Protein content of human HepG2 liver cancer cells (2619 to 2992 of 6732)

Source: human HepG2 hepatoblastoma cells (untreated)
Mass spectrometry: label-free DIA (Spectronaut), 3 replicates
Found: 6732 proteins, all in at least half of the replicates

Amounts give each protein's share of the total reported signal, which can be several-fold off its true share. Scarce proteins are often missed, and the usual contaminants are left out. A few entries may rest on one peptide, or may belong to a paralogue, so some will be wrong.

| gene | share (ppm) |
| --- | --- |
| TPT1 | 47 |
| SERINC1 | 47 |
| FAT1 | 47 |
| POGZ | 47 |
| MAD2L1 | 47 |
| DMTN | 47 |
| EHBP1L1 | 47 |
| UBE2L3 | 47 |
| AP3M1 | 47 |
| ACACA | 47 |
| CASP9 | 47 |
| WARS2 | 46 |
| PLD3 | 46 |
| PDZK1 | 46 |
| PFKFB2 | 46 |
| CWF19L1 | 46 |
| CD7 | 46 |
| SLC38A3 | 46 |
| RAI14 | 46 |
| IMP4 | 46 |
| SLC25A36/SLC25A33 | 46 |
| SEPTIN6 | 46 |
| NOP14 | 46 |
| ARFGAP1 | 46 |
| RPS29 | 46 |
| PDE12 | 46 |
| RAE1 | 46 |
| ALG2 | 46 |
| LAPTM4A | 46 |
| ARPC1A | 46 |
| SELENBP1 | 46 |
| MRPL16 | 46 |
| COA7 | 46 |
| KDM3A | 46 |
| FMNL2 | 46 |
| B4GAT1 | 46 |
| CKMT1A | 46 |
| NUP214 | 46 |
| ABCB6 | 46 |
| SERPINB1 | 46 |
| COPS4 | 46 |
| CORO1A | 46 |
| NUDT16L1 | 46 |
| CCS | 46 |
| CD59 | 46 |
| PKP4 | 46 |
| BCLAF1 | 46 |
| COPS5 | 46 |
| EHBP1 | 45 |
| STRBP | 45 |
| HK1 | 45 |
| SLC1A4 | 45 |
| LDAH | 45 |
| G3BP2 | 45 |
| PLPP3 | 45 |
| MPI | 45 |
| CEMIP2 | 45 |
| YTHDF2 | 45 |
| GPD1L | 45 |
| NOMO1 | 45 |
| ALAD | 45 |
| NBN | 45 |
| COMMD8 | 45 |
| PEX13 | 45 |
| ARHGEF2 | 45 |
| EMC3 | 45 |
| CEP290 | 45 |
| SIRT5 | 45 |
| RPIA | 45 |
| PICALM | 45 |
| TMX3 | 45 |
| AP2M1 | 45 |
| SLC30A1 | 45 |
| DERA | 45 |
| OXSM | 45 |
| MACROH2A2 | 45 |
| SPG7 | 45 |
| PROX1 | 45 |
| ECHDC1 | 45 |
| SEMA3B | 45 |
| DMXL2 | 45 |
| CADM4 | 45 |
| PDPR | 45 |
| GTPBP1 | 45 |
| GEMIN5 | 45 |
| TFIP11 | 44 |
| DNMT1 | 44 |
| ARL6IP6 | 44 |
| ARL8A | 44 |
| UBA3 | 44 |
| IDE | 44 |
| TMEM181 | 44 |
| NT5DC1 | 44 |
| MTA1 | 44 |
| SLC30A7 | 44 |
| CIAO2B | 44 |
| DERL2 | 44 |
| LACTB | 44 |
| HDHD3 | 44 |
| ARPC3 | 44 |
| UBA6 | 44 |
| PRC1 | 44 |
| TRPV2 | 44 |
| GAPVD1 | 44 |
| FECH | 44 |
| SMAD2 | 44 |
| RAB4A | 44 |
| COIL | 44 |
| GOLGA5 | 44 |
| DR1 | 44 |
| DHRS7 | 44 |
| ATP6V1C1 | 44 |
| MAN2A2 | 44 |
| ATRN | 44 |
| SOX9 | 44 |
| COG4 | 44 |
| TEX264 | 44 |
| UBE2Z | 44 |
| VRK1 | 44 |
| SCRIB | 44 |
| VARS2 | 44 |
| SCAF4 | 44 |
| KIAA0319L | 44 |
| EMC4 | 44 |
| SLC39A4 | 44 |
| SNAP23 | 44 |
| PLAC8 | 44 |
| CIAO1 | 44 |
| ZC3H18 | 44 |
| NUP50 | 44 |
| CCNK | 44 |
| TTC19 | 43 |
| OPLAH | 43 |
| GCAT | 43 |
| SNX6 | 43 |
| DYNC1LI1 | 43 |
| MAPK1IP1L | 43 |
| DHX30 | 43 |
| ILK | 43 |
| FYCO1 | 43 |
| SDF4 | 43 |
| GTPBP4 | 43 |
| SMARCD2 | 43 |
| DBI | 43 |
| RAB2B | 43 |
| LDLR | 43 |
| GET4 | 43 |
| RAB32 | 43 |
| NOC3L | 43 |
| ITM2B | 43 |
| GBF1 | 43 |
| CDKAL1 | 43 |
| RAD51 | 43 |
| GOLT1B | 43 |
| AP3S1 | 43 |
| GAS2 | 43 |
| SRPRA | 43 |
| ILKAP | 43 |
| DCAF1 | 43 |
| NAPG | 43 |
| MAOB | 43 |
| TRNT1 | 43 |
| NSMCE4A | 43 |
| POLD1 | 43 |
| TNS1 | 43 |
| NCBP2AS2 | 43 |
| LAMB2 | 43 |
| CASP4 | 43 |
| STRIP1 | 43 |
| ARHGAP12 | 43 |
| CUL3 | 43 |
| STAG2 | 43 |
| GUF1 | 43 |
| COX6C | 43 |
| TRIP12 | 42 |
| TBL1X | 42 |
| RPL7L1 | 42 |
| VPS4A | 42 |
| SLC12A4 | 42 |
| SMYD5 | 42 |
| LACTB2 | 42 |
| GNAI3 | 42 |
| TLE1 | 42 |
| ARPC5L | 42 |
| SLC38A6 | 42 |
| SUN1 | 42 |
| LZIC | 42 |
| CD9 | 42 |
| WNK3 | 42 |
| TOE1 | 42 |
| APOOL | 42 |
| CRNKL1 | 42 |
| COG8 | 42 |
| CST3 | 42 |
| NDRG3 | 42 |
| RBBP5 | 42 |
| SMC4 | 42 |
| CDK5RAP1 | 42 |
| EHD1 | 42 |
| MRPL20 | 42 |
| NAE1 | 42 |
| TSR1 | 42 |
| ARMT1 | 42 |
| COG3 | 42 |
| YIF1A | 42 |
| ECSIT | 42 |
| CSNK1A1 | 42 |
| NOTUM | 42 |
| KRR1 | 42 |
| UBE2O | 42 |
| GFUS | 42 |
| SYNJ2 | 42 |
| RBX1 | 42 |
| ADISSP | 42 |
| ASH2L | 42 |
| RCOR2 | 42 |
| EPS15L1 | 41 |
| CD320 | 41 |
| MORC2 | 41 |
| ALDH9A1 | 41 |
| CYP2S1 | 41 |
| THADA | 41 |
| CTPS2 | 41 |
| IMPA1 | 41 |
| MT-CO1 | 41 |
| SRPK1 | 41 |
| PSMD9 | 41 |
| BTF3L4 | 41 |
| CDC42SE2 | 41 |
| KLC2 | 41 |
| ARHGEF40 | 41 |
| ABCC3 | 41 |
| HYPK | 41 |
| HEBP2 | 41 |
| ASCC3 | 41 |
| SLC7A2 | 41 |
| DNPH1 | 41 |
| RRP8 | 41 |
| GLOD4 | 41 |
| PGPEP1 | 41 |
| C1GALT1 | 41 |
| RNF149 | 41 |
| CAST | 41 |
| PRKCA | 41 |
| MIA2 | 41 |
| RAB33B | 41 |
| UBE3A | 41 |
| NT5DC2 | 41 |
| PITRM1 | 41 |
| PAPOLA | 41 |
| RIOX1 | 41 |
| TGFBI | 41 |
| NOB1 | 41 |
| CEP43 | 41 |
| ALKBH5 | 41 |
| NDUFA11 | 41 |
| PDK3 | 41 |
| CARS1 | 41 |
| ADSL | 41 |
| TMPRSS6 | 41 |
| LGALS8 | 41 |
| MRPL49 | 41 |
| MFSD10 | 40 |
| EIF2B2 | 40 |
| PPP1R12A | 40 |
| CTNNA1 | 40 |
| ATG4B | 40 |
| CNOT10 | 40 |
| PNPLA6 | 40 |
| MARK1 | 40 |
| FPR1 | 40 |
| TAF9 | 40 |
| PUM1 | 40 |
| AIFM2 | 40 |
| DNMT3A | 40 |
| TAMM41 | 40 |
| LPP | 40 |
| TIAL1 | 40 |
| SUGT1 | 40 |
| TRIP4 | 40 |
| TOLLIP | 40 |
| DDI2 | 40 |
| RO60 | 40 |
| ARPC1B | 40 |
| TRIM24 | 40 |
| LRIT1 | 40 |
| SGPP1 | 40 |
| SLC6A6 | 40 |
| ZZEF1 | 40 |
| CAMK2G | 40 |
| NUBP1 | 40 |
| FXN | 40 |
| LOX | 40 |
| DHX33 | 40 |
| DNM1L | 40 |
| KANK1 | 40 |
| RBM28 | 40 |
| GLTPD2 | 40 |
| RDH13 | 40 |
| DCTN1 | 40 |
| SORBS2 | 40 |
| RNF20 | 40 |
| COQ9 | 40 |
| HDAC10 | 39 |
| PDCD10 | 39 |
| SAP130 | 39 |
| PRKACB | 39 |
| TARS3 | 39 |
| GPKOW | 39 |
| AMDHD1 | 39 |
| KDM2A | 39 |
| TUBGCP3 | 39 |
| PRPS2 | 39 |
| POLRMT | 39 |
| ARFGAP3 | 39 |
| CERS4 | 39 |
| GCLM | 39 |
| TMEM263 | 39 |
| HMGB2 | 39 |
| DMAP1 | 39 |
| EIF2B1 | 39 |
| ATP1A1-AS1 | 39 |
| CHORDC1 | 39 |
| CPQ | 39 |
| RMDN1 | 39 |
| ECE1 | 39 |
| ATP1A2 | 39 |
| RARS2 | 39 |
| BPNT1 | 39 |
| FERMT2 | 39 |
| PHF8 | 39 |
| PLCG1 | 39 |
| CDK2 | 39 |
| B3GALT6 | 39 |
| GMFB | 39 |
| RNF126 | 39 |
| TUBB1 | 39 |
| SLC33A1 | 39 |
| LAMTOR4 | 39 |
| POLG2 | 39 |
| LAGE3 | 39 |
| SH2D4A | 39 |
| TIMM9 | 39 |
| ATP6V0D2 | 39 |
| ZRANB2 | 39 |
| PRKG1 | 39 |
| CHD8 | 39 |
| USP25 | 39 |
| NRDC | 38 |
| NIF3L1 | 38 |
| RRM1 | 38 |
| FCGRT | 38 |
| TINAGL1 | 38 |
| BABAM1 | 38 |
| NSUN5 | 38 |
| CDH1 | 38 |
| HMOX1 | 38 |
| FAM8A1 | 38 |
| KIF13B | 38 |
| BET1L | 38 |
| DPEP1 | 38 |
| POFUT2 | 38 |
| DMAC2L | 38 |
| STX10 | 38 |
| LRRC57 | 38 |
| ANAPC7 | 38 |
| CSRP1 | 38 |
| ROBO1 | 38 |
| PTRHD1 | 38 |
| CA5A | 38 |
| ERBB2 | 38 |
| PSMD10 | 38 |
| RUSF1 | 38 |
| MOB1B | 38 |